== agmR Glycerol metabolism activator in Pseudomonas aeruginosa [P29369] ==

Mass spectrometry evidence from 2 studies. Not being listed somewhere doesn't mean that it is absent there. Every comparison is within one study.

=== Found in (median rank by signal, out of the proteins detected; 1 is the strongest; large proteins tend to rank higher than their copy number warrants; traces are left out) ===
- cultured cells; #1600 of 3400 (2 studies, 610 to 2600)

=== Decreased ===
- oxaborole-resistant mutant 5 vs wild type, in Pseudomonas aeruginosa cultured in LB medium to early stationary phase: 4.6x (n=4)
- oxaborole-resistant mutant 7 vs wild type, in Pseudomonas aeruginosa cultured in LB medium to early stationary phase: 4.9x (n=4)
- oxaborole-resistant mutant 10 vs wild type, in Pseudomonas aeruginosa cultured in LB medium to early stationary phase: 11x (n=4)
- oxaborole-resistant mutant 11 vs wild type, in Pseudomonas aeruginosa cultured in LB medium to early stationary phase: 8.6x (n=4)